## At5g38170 (Bifunctional inhibitor/lipid-transfer protein/seed storage 2S albumin superfamily protein) in Arabidopsis thaliana [AT5G38170]

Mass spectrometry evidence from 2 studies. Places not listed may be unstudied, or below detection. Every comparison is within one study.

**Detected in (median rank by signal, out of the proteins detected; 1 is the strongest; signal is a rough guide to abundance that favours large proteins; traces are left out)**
* dry seed: #84 of 2800 (1 study)

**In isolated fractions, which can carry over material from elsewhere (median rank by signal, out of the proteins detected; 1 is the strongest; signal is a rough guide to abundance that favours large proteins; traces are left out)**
* germinating seed, heat-stable proteome: #41 of 490 (1 study)
* seed, heat-stable proteome: #29 of 250 (1 study)